== Cold static versus room-temperature agitated storage of human platelet concentrates: small molecules at day 2 ==

Matched units from pooled human buffy-coat platelet concentrates in plasma were stored for two days either at 4 °C without agitation or at the standard 22 °C with agitation. Extracts of the whole concentrate were compared by liquid chromatography–mass spectrometry in positive ion mode.

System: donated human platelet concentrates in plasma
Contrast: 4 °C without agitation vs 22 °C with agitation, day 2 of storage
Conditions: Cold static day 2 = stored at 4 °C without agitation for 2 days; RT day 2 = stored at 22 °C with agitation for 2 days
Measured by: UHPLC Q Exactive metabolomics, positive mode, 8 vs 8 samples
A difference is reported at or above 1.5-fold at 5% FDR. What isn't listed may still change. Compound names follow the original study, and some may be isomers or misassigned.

Of 92 compounds tested, 1 was higher and 2 lower in “Cold static day 2” than in “RT day 2”.

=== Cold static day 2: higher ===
compound	factor	same_direction_in	q
IMP	2.6-fold	8/8	0.0001

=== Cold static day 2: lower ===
molecule	factor	same_direction_in	q
Indoxyl	1.6-fold	8/8	0.001
Adenosine	1.5-fold	8/8	0.001

Few molecules differ this early. IMP is higher in the cold, while indoxyl and adenosine are lower.